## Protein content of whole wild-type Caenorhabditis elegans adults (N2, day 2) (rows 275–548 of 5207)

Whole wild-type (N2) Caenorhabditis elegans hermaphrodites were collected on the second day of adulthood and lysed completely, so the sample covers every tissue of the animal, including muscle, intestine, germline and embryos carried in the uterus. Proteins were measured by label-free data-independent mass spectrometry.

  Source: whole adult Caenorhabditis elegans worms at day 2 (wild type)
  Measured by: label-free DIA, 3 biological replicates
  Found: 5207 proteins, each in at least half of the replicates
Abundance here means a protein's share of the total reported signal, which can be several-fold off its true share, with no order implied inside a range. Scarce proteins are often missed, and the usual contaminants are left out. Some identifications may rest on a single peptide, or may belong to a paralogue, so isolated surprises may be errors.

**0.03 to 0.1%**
  4D656 – Endoplasmic reticulum transmembrane protein
  aars-2/aars-1 – Alanine--tRNA ligase, cytoplasmic
  acp-6 – Histidine phosphatase family protein
  adah-1 – adenosine deaminase
  ads-1 – Alkyldihydroxyacetonephosphate synthase
  adss-1 – Adenylosuccinate synthetase
  alh-1 – Aldehyde dehydrogenase domain-containing protein
  alh-10 – Aldehyde dehydrogenase domain-containing protein
  alh-12 – Aldehyde dehydrogenase domain-containing protein
  anc-1 – Nuclear anchorage protein 1
  ard-1 – 3-hydroxyacyl-CoA dehydrogenase type-2
  arf-1 – ADP-ribosylation factor 1-like 2
  asg-1/asg-2 – Probable ATP synthase subunit g 1, mitochondrial
  asp-2 – Peptidase A1 domain-containing protein
  asp-3 – Aspartic protease 3
  asp-4 – Aspartic protease 4
  atad-3 – ATPase family AAA domain-containing protein 3
  B0250.5 – Probable 3-hydroxyisobutyrate dehydrogenase, mitochondrial
  bcat-1 – Branched-chain-amino-acid aminotransferase, cytosolic
  bckd-1A – 2-oxoisovalerate dehydrogenase subunit alpha, mitochondrial
  C05C10.3 – Probable succinyl-CoA:3-ketoacid coenzyme A transferase, mitochondrial
  C07D8.6 – NADP-dependent oxidoreductase domain-containing protein
  C28F5.4 – Putative zinc protease C28F5.4
  C32F10.8 – alanine transaminase
  cct-1 – T-complex protein 1 subunit alpha
  cct-5 – T-complex protein 1 subunit epsilon
  cct-6 – T-complex protein 1 subunit zeta
  cct-8 – T-complex protein 1 subunit theta
  cdc-48.1/cdc-48.2/nsf-1 – Transitional endoplasmic reticulum ATPase homolog 1
  cdc-48.2/cdc-48.1/nsf-1 – Transitional endoplasmic reticulum ATPase homolog 2
  CELE_F35G12.12 – 26S proteasome non-ATPase regulatory subunit 5
  CELE_F36A2.7 – Cytochrome c oxidase subunit 4
  CELE_F59B1.2 – Secreted protein
  CELE_R13H4.2 – Uncharacterized protein
  CELE_T02H6.11 – Cytochrome b-c1 complex subunit 7
  CELE_T14G8.3 – Hypoxia up-regulated protein 1
  CELE_T25B9.1 – Aminotransferase class I/classII large domain-containing protein
  CELE_VF13D12L.3 – Malate dehydrogenase
  CELE_W10C8.5 – arginine kinase
  CELE_Y43F8B.1 – Prion-like-(Q/N-rich)-domain-bearing protein
  CELE_ZK1058.9 – Uncharacterized protein
  chc-1 – Probable clathrin heavy chain 1
  cisd-1 – CDGSH iron-sulfur domain-containing protein 2 homologue
  cisd-3.2 – Iron-binding zinc finger CDGSH type domain-containing protein
  clec-63 – C-type LECtin
  clik-2 – Calponin-like protein clik-2
  clu-1 – Clustered mitochondria protein homolog
  coa-1 – Cytochrome Oxidase Assembly subunits
  cox-4 – Cytochrome c oxidase subunit 4
  cox-6b – Cytochrome oxidase c subunit VIb
  cox-6c – Mitochondrial cytochrome c oxidase subunit VIc/VIIs domain-containing protein
  cpr-9 – Peptidase C1A papain C-terminal domain-containing protein
  cpz-1 – Cathepsin Z-1
  csn-1 – COP9 signalosome complex subunit 1
  ctc-2 – Cytochrome c oxidase subunit 2
  ctsa-1.1 – Serine carboxypeptidase ctsa-1.1
  cyn-1/cyn-7/cyn-2 – Peptidyl-prolyl cis-trans isomerase 1
  cytb-5.1 – Cytochrome b5
  d1054.10 – DUF1525 domain-containing protein
  daf-22 – Non-specific lipid-transfer protein-like 2
  dars-1 – Aspartate--tRNA ligase, cytoplasmic
  dct-18 – DAF-16/FOXO Controlled, germline Tumor affecting
  ddx-27 – RNA helicase
  dhs-28 – SCP2 domain-containing protein
  dkc-1 – Putative H/ACA ribonucleoprotein complex subunit 4
  dlat-1 – Dihydrolipoyllysine-residue acetyltransferase component of pyruvate dehydrogenase complex, mitochondrial
  dlst-1 – Dihydrolipoyllysine-residue succinyltransferase component of 2-oxoglutarate dehydrogenase complex, mitochondrial
  dnj-19 – DNaJ domain (Prokaryotic heat shock protein)
  dpyd-1 – Dihydropyrimidine dehydrogenase [NADP(+)]
  dut-1 – dUTP diphosphatase
  dyn-1/drp-1 – Dynamin
  ech-1.2 – Trifunctional enzyme subunit alpha, mitochondrial
  egl-4 – cGMP-dependent protein kinase egl-4
  eif-1 – SUI1 domain-containing protein
  eif-2alpha – Eukaryotic translation initiation factor 2 subunit 1
  eif-2beta – Eukaryotic translation initiation factor 2 subunit 2
  eif-2gamma – protein-synthesizing GTPase
  eif-3.H – Eukaryotic translation initiation factor 3 subunit H
  elo-1 – Long chain fatty acid elongase 1
  emb-9 – Collagen alpha-1(IV) chain
  erm-1 – Moesin/ezrin/radixin homolog 1
  etfb-1 – Electron transfer flavoprotein subunit beta
  F27D4.4 – Zinc finger CCCH domain-containing protein 15 homolog
  fah-1 – Fumarylacetoacetase
  far-1 – Fatty-acid and retinol-binding protein 1
  fasn-1 – Fatty acid synthase
  fkb-1 – peptidylprolyl isomerase
  fln-1 – Calponin-homology (CH) domain-containing protein
  fum-1 – Probable fumarate hydratase, mitochondrial
  gcn-1 – TOG domain-containing protein
  gdi-1 – Rab GDP dissociation inhibitor
  gfi-1 – ET module
  glh-1/glh-3/glh-2 – ATP-dependent RNA helicase glh-1
  glp-4 – Valine--tRNA ligase
  glrx-3 – Glutaredoxin 3
  gmpr-1 – GMP reductase
  got-2.1 – Aspartate aminotransferase
  gpdh-2 – Probable glycerol-3-phosphate dehydrogenase 2
  grd-3 – Ground-like domain-containing protein
  gsr-1 – Glutathione reductase, mitochondrial
  gst-36 – Probable glutathione S-transferase gst-36
  hel-1 – Spliceosome RNA helicase DDX39B homolog
  his-24 – Histone 24
  hmg-12 – High mobility group protein hmg-12
  hpd-1 – 4-hydroxyphenylpyruvate dioxygenase
  hpo-19 – NADH-cytochrome b5 reductase
  hrpa-1 – Heterogeneous nuclear ribonucleoprotein A1
  hrpk-1 – Heterogeneous nuclear ribonucleoprotein K homolog
  hrpr-1 – RRM domain-containing protein
  htz-1/his-3 – Histone H2A.V
  icl-1 – Bifunctional glyoxylate cycle protein
  idhb-1 – Probable isocitrate dehydrogenase [NAD] subunit beta, mitochondrial
  ifa-1/ifa-4/ifc-2/… – Intermediate filament protein ifa-1
  ifb-2/ifb-1 – Intermediate filament protein ifb-2
  ipgm-1 – 2,3-bisphosphoglycerate-independent phosphoglycerate mutase
  isw-1 – Chromatin-remodeling complex ATPase chain isw-1
  ivd-1 – Isovaleryl-CoA dehydrogenase, mitochondrial
  kars-1 – Lysine--tRNA ligase
  kin-2 – cAMP-dependent protein kinase regulatory subunit
  kola-3 – EGF-like domain-containing protein
  laf-1/glh-3 – ATP-dependent RNA helicase laf-1
  lap-2 – Putative aminopeptidase W07G4.4
  ldh-1 – L-lactate dehydrogenase
  ldp-1 – Lipid droplet localized protein
  lec-5 – Galectin
  lec-6 – Galectin
  lec-8 – Probable galaptin lec-8
  let-70 – Ubiquitin-conjugating enzyme E2 2
  let-767/stdh-1/stdh-2 – Very-long-chain 3-oxooacyl-coA reductase let-767
  lmp-1 – LAMP family protein lmp-1
  lpd-5 – NADH dehydrogenase [ubiquinone] iron-sulfur protein 4, mitochondrial
  lys-4 – LYSozyme
  map-2 – Methionine aminopeptidase 2
  mbf-1 – HTH cro/C1-type domain-containing protein
  mlc-3 – Myosin, essential light chain
  mlt-3 – SAM domain-containing protein
  mthf-1 – Probable methylenetetrahydrofolate reductase (NADPH)
  mua-6/ifa-3/ifa-1/… – Intermediate filament protein ifa-2
  nars-1 – Asparagine--tRNA ligase, cytoplasmic
  ndub-10 – NADH dehydrogenase [ubiquinone] 1 beta subcomplex subunit 10
  ndub-6 – NADH dehydrogenase [ubiquinone] 1 beta subcomplex subunit 6
  nduf-9 – NADH dehydrogenase [ubiquinone] 1 alpha subcomplex subunit 9, mitochondrial
  ngp-1 – Nucleolar GTP-binding protein 2
  nkb-1/nkb-3 – Sodium/potassium-transporting ATPase subunit beta-1
  nlt-1 – Non-specific lipid-transfer protein-like 1
  nola-3 – Putative H/ACA ribonucleoprotein complex subunit 3
  nucl-1 – Nucleolin homolog 1
  nuo-4 – NADH dehydrogenase [ubiquinone] 1 alpha subcomplex subunit 10, mitochondrial
  nuo-5 – NADH-ubiquinone oxidoreductase 75 kDa subunit, mitochondrial
  oatr-1 – Probable ornithine aminotransferase, mitochondrial
  ola-1 – Obg-like ATPase 1
  paa-1 – Probable serine/threonine-protein phosphatase PP2A regulatory subunit
  pam-1 – Puromycin-sensitive aminopeptidase
  pars-1 – proline--tRNA ligase
  pas-1 – Proteasome subunit alpha type-6
  pas-3 – Proteasome subunit alpha type-4
  pas-4 – Proteasome subunit alpha type-7
  pas-5 – Proteasome subunit alpha type-5
  pas-6 – Proteasome subunit alpha type-1
  pas-7 – Proteasome subunit alpha type-3
  pat-10 – EF-hand domain-containing protein
  pat-12 – Protein pat-12
  pbs-2 – Proteasome subunit beta
  pbs-3 – Proteasome subunit beta type-3
  pbs-5 – Proteasome subunit pbs-5
  pbs-7 – Proteasome subunit beta
  pcca-1 – Propionyl-CoA carboxylase alpha chain, mitochondrial
  pcn-1 – Proliferating cell nuclear antigen
  pdhb-1 – Pyruvate dehydrogenase E1 component subunit beta, mitochondrial
  pdi-6 – Protein disulfide-isomerase A6 homolog
  pes-9 – Peptidase M20 dimerisation domain-containing protein
  pfkb-1.2 – 6-phosphofructo-2-kinase/fructose-2,6-bisphosphatase
  pgl-1/pgl-3 – Guanyl-specific ribonuclease pgl-1
  pgm-1 – phosphoglucomutase (alpha-D-glucose-1,6-bisphosphate-dependent)
  phdh-1 – D-3-phosphoglycerate dehydrogenase
  plp-1 – Transcriptional activator plp-1
  pmt-1 – Phosphoethanolamine N-methyltransferase 1
  prdx-3 – Probable peroxiredoxin prdx-3
  pyp-1 – Inorganic pyrophosphatase 1
  rab-11.1 – Ras-related protein rab-11.1
  ret-1 – Reticulon-like protein
  rho-1 – Ras-like GTP-binding protein rhoA
  rml-1 – UTP--glucose-1-phosphate uridylyltransferase
  rop-1 – RNA-binding protein RO60
  rpn-1 – 26S proteasome non-ATPase regulatory subunit 2
  rpn-2 – 26S proteasome non-ATPase regulatory subunit 1
  rpn-3 – 26S proteasome non-ATPase regulatory subunit 3
  rpn-5 – PCI domain-containing protein
  rpn-7 – 26S proteasome non-ATPase regulatory subunit 6
  rpn-9 – 26S proteasome non-ATPase regulatory subunit 13
  rps-21 – Small ribosomal subunit protein eS21
  rpt-2 – Probable 26S proteasome regulatory subunit 4
  rpt-4/rpt-3/rpt-6 – Probable 26S proteasome regulatory subunit 10B
  rsp-3/rsp-6 – Probable splicing factor, arginine/serine-rich 3
  sar-1 – Small COPII coat GTPase SAR1
  sars-1 – Probable serine--tRNA ligase, cytoplasmic
  scc-3/nep-2 – Cohesin subunit scc-3
  sdha-1 – Succinate dehydrogenase [ubiquinone] flavoprotein subunit, mitochondrial
  sec-61.a – Translocon Sec61/SecY plug domain-containing protein
  smo-1 – Small ubiquitin-related modifier
  snr-1 – Small nuclear ribonucleoprotein Sm D3
  snr-2 – Probable small nuclear ribonucleoprotein-associated protein B
  snu-13 – Small nuclear ribonucleoprotein associated homolog 13
  sod-1 – Superoxide dismutase [Cu-Zn]
  spig-20 – Neuropeptide-Like Protein
  sti-1 – Stress-induced-phosphoprotein 1
  suca-1 – Succinate--CoA ligase [ADP-forming] subunit beta, mitochondrial
  sucl-1 – Succinate--CoA ligase [ADP/GDP-forming] subunit alpha, mitochondrial
  sup-1 – Protein SUP-1
  T26G10.1 – Putative ATP-dependent RNA helicase T26G10.1
  tag-151 – Pre-rRNA-processing protein TSR1 homolog
  tln-1 – FERM domain-containing protein
  trap-3 – Translocon-associated protein subunit gamma
  ttn-1 – Titin homolog
  ttr-15 – Transthyretin-like protein 15
  ttr-18 – Transthyretin-like family protein
  tufm-1 – Elongation factor Tu, mitochondrial
  txdc-12.1 – Thioredoxin domain-containing protein
  ubq-2/ubq-1 – Ubiquitin-ribosomal protein eL40 fusion protein
  ubr-4 – UBR-type domain-containing protein
  ucr-2.1 – Peptidase_M16 domain-containing protein
  ugt-22 – UDP-glucuronosyltransferase
  unc-22 – Twitchin
  unc-52 – Basement membrane proteoglycan
  upb-1 – Beta-ureidopropionase
  vha-11 – V-type proton ATPase subunit C
  vha-14 – V-type proton ATPase subunit D
  vha-6/vha-5/unc-32/… – V-type proton ATPase 116 kDa subunit a 3
  wars-1 – Tryptophan--tRNA ligase, cytoplasmic
  yop-1 – Receptor expression-enhancing protein
  ZC434.8 – Probable arginine kinase ZC434.8
  zig-12 – Ig-like domain-containing protein

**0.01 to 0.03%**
  asp-12 – Peptidase A1 domain-containing protein
  C14B9.10 – Complex III subunit 9
  C15H9.9 – Protein sleepless
  CELE_F39B2.3 – 15-oxoprostaglandin 13-reductase
  CELE_K08D12.3 – CCHC-type domain-containing protein
  CELE_T09B4.8 – Alanine--glyoxylate aminotransferase 2, mitochondrial
  CELE_Y37E3.17 – Dimethylglycine dehydrogenase, mitochondrial
  CELE_Y47G6A.22 – DeHydrogenases, Short chain
  cey-1 – CSD domain-containing protein
  cpr-6 – Cathepsin B-like cysteine proteinase 6
  csq-1 – Calsequestrin
  csr-1 – Piwi domain-containing protein
  cyn-3/cyn-2/cyn-7 – Peptidyl-prolyl cis-trans isomerase 3
  dnj-13 – DnaJ homolog subfamily B member 13
  eif-3.B – Eukaryotic translation initiation factor 3 subunit B
  eif-3.F – Eukaryotic translation initiation factor 3 subunit F
  eif-3.I – Eukaryotic translation initiation factor 3 subunit I
  eif-6 – Eukaryotic translation initiation factor 6
  exc-15 – NADP-dependent oxidoreductase domain-containing protein
  fars-1 – phenylalanine--tRNA ligase
  fkb-5 – peptidylprolyl isomerase
  gst-1 – Glutathione S-transferase P
  hil-4 – Histone H1.4
  iars-1 – Isoleucine--tRNA ligase, cytoplasmic
  lea-1 – Plant Late Embryo Abundant (LEA) related
  ndub-3 – NADH dehydrogenase [ubiquinone] 1 beta subcomplex subunit 3
  ndub-5 – NADH dehydrogenase [ubiquinone] 1 beta subcomplex subunit 5, mitochondrial
  nduc-2 – NADH dehydrogenase [ubiquinone] 1 subunit C2
  ntfc-1 – Cytosolic purine 5'-nucleotidase
  pccb-1 – Propionyl-CoA carboxylase beta chain, mitochondrial
  prg-1 – Piwi-like protein 1
  pyr-1 – Multifunctional protein pyr-1
  ribo-1 – Dolichyl-diphosphooligosaccharide--protein glycosyltransferase subunit 1
  rmd-2 – TPR_REGION domain-containing protein
  rpn-6.1 – Probable 26S proteasome regulatory subunit rpn-6.1
  rpt-1 – 26S proteasome regulatory subunit 7
  sco-1 – Thioredoxin domain-containing protein
  snr-7 – Probable small nuclear ribonucleoprotein G
  sucD – Succinate--CoA ligase [ADP-forming] subunit alpha
  tbcd-1 – Tubulin-specific chaperone D
  ttr-16 – Transthyretin-like protein 16
  uev-1 – Ubiquitin-conjugating enzyme E2 variant 1